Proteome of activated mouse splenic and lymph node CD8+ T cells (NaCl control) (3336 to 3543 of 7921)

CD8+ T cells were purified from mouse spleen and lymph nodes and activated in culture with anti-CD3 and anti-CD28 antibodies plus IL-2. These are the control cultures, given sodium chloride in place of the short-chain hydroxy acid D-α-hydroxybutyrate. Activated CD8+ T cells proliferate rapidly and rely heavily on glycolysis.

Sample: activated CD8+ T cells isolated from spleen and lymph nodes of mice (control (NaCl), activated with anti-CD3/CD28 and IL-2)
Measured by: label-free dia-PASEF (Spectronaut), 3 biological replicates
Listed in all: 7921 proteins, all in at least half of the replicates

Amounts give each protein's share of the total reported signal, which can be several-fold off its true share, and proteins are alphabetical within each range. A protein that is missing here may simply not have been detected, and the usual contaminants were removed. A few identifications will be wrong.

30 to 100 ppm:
Aarsd1
Abhd11
Acap2
Acsl3
Acy1
Adar
Adarb1
Ak6
Aldh4a1
Anxa4
Ap3m1
Ap3s1
Apool
Araf
Arb2a
Atp2b1
Atp5if1
Atp6v1d
Brap
Brcc3
Camsap1
Capn2
Cbll1
Ccdc9
Cd8a
Cdkn1a
Cdyl
Cep83
Cept1
Cfap298
Chd1l
Clp1
Cnpy4
Coq6
Cpne2
Cradd
Crbn
Crk
Ctu1
Cwc25
Cyb5a
Cyth4
Dda1
Dglucy
Dip2b
Dnajc17
Dnajc21
Dpp9
Dpysl5
Dsn1
Eapp
Ecd
Ecsit
Eef1akmt2
Ehmt2
Eloa
Erc1
Ercc2
Esyt2
Exoc6
Fam177a1
Fam76b
Fbxw11
Gclc
Gle1
Gm20604
Gpd1l
Gtf2h5
Gtf3c2
Haus3
Hddc2
Hjurp
Hpdl
Hsd17b8
Htatsf1
Il2
Inpp4b
Ints5
Jade2
Kcmf1
Lbh
Ldlr
Lin37
M6pr
Mapk8
Mcrip2
Med11
Med23
Med25
Mkln1
Mkrn2
Mlf2
Mon2
Morc2a
Mrfap1
Mrpl14
Mrpl21
Mrpl28
Mrpl44
Mrpl45
Mrpl52
Mrpl54
Mrpl58
Mrps24
Mrps25
Mtfr1l
Mtor
Mvb12a
Mydgf
Myo9b
Nab1
Ncdn
Nde1
Ndrg2
Ndufa6
Ndufc2
Nedd4
Nepro
Nfs1
Nfx1
Nras
Nsd3
Nsl1
Nsmce3
Nsmce4a
Ntan1
Obi1
Orc3
Otud7b
Pacs1
Paip2
Parp9
Pcm1
Pde6d
Pdpk1
Pdxdc1
Pex14
Pfn2
Phc3
Phf3
Pip5k1a
Plscr1
Polr2f
Polr3a
Polrmt
Psmg4
Ptk2b
Pus7l
Pusl1
UPF0690 protein C1orf52 homolog (Q9CWU4)
Rab8b
Rabgap1
Rabgef1
Rap2c
Rbm15b
Reps1
Rida
Rint1
Rmnd5a
Rnf113a1
Saal1
Sap30
Scoc
Sdf4
Sdhc
Sec11a
Selenoi
Sephs2
Setd2
Sh3glb2
Skap1
Snrnp27
Snx15
Sp140
Spin1
Stag1
Stim1
Strbp
Strn4
Suds3
Taf10
Taf5
Taf7
Taf8
Tax1bp1
Tbcc
Thada
Thg1l
Tigar
Tmsb4x
Trappc13
Trex1
Trim12c
Triobp
Ube2q1
Ube2q2
Ube2v2
Ufc1
Uprt
Uqcr10
Uqcrq
Utp11
Vti1b
Wdr48
Wrap53
Zc3h7b
Zmiz2
Zwint